Title: Sugars and organic acids in blood plasma of 6-month-old human infants (HILIC negative mode)

Researchers collected plasma at six months of age from the offspring of women randomized to fish-oil (EPA and DHA) or olive-oil placebo capsules. The mothers took the capsules from pregnancy week 22–26 until one week postpartum. All infants are pooled on this page, and polar anions were measured by HILIC LC-MS/MS in negative mode.

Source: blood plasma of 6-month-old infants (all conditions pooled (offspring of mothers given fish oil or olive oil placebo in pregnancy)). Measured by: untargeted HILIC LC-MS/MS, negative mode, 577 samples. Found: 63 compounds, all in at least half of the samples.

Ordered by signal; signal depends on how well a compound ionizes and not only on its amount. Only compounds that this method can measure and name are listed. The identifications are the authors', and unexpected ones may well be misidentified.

rank	compound	seen in
1	Lactic acid	577/577
2	Glucose	577/577
3	Threonic acid	577/577
4	Erythronic acid	577/577
5	Glyceric acid	577/577
6	2-Oxoglutaric acid	577/577
7	3-Hydroxybutyric acid	577/577
8	2-Hydroxybutyric acid or 2-Hydroxyisobutyric acid	577/577
9	2-Hydroxyisovaleric acid	577/577
10	Ribonic acid	577/577
11	N-Acetylserine	577/577
12	Ribulonic acid or Xylulonic acid	577/577
13	Arabonic acid or Xylonic acid	575/577
14	Galactonic acid	571/577
15	N-Acetylalanine	577/577
16	Ethylmalonic acid	576/577
17	3-Hydroxy-3-methylglutaric acid	566/577
18	Xanthine	577/577
19	3-Hydroxyisobutyric acid	559/577
20	Gluconic acid	570/577
21	Allantoin	577/577
22	myo-Inositol	555/577
23	Fructose	573/577
24	alpha-Ketoglutaramate	577/577
25	Gulonic acid	575/577
26	Mannose	577/577
27	Glucuronic acid	542/577
28	Arabitol or Xylitol	577/577
29	4-Hydroxy-2-oxoglutaric acid	520/577
30	Orotic acid	577/577
31	Maleic acid	576/577
32	Salicylic acid	576/577
33	Fumaric acid	542/577
34	Glycerophosphocholine	577/577
35	Quinic acid	497/577
36	3-Hydroxy-2-ethylpropionic acid	577/577
37	Mannitol or Sorbitol	574/577
38	2-Oxobutyric acid	547/577
39	Methylsuccinic acid	536/577
40	3-Methylglutaconic acid	577/577
41	Erythritol	574/577
42	Urocanic acid	576/577
43	3-Hydroxysebacic acid	567/577
44	FA 7:1;DC	545/577
45	LPA 18:2	565/577
46	Glycolic acid	543/577
47	Orotidine	577/577
48	Dihydroorotic acid	565/577
49	N-Acetylneuraminic acid	576/577
50	Arabinose	456/577
51	Glutaric acid	500/577
52	Ribitol	574/577
53	2,3-Dihydroxyisovaleric acid	563/577
54	Xylose	450/577
55	2-Isopropylmalic acid	436/577
56	Isocitric lactone	519/577
57	N-Acetylglutamine	573/577
58	Succinimide	555/577
59	Uracil	547/577
60	Gentisic acid	503/577
61	Glycerophosphoglycerol	558/577
62	LPA 18:1	411/577
63	Guanidoacetic acid	545/577

Lactic acid and glucose dominate, followed by the sugar acids threonic, erythronic and glyceric acid and the ketone body 3-hydroxybutyrate. Blood was left at room temperature for 30 minutes before spinning, and glycolysis in blood cells during that time can raise lactate and lower glucose.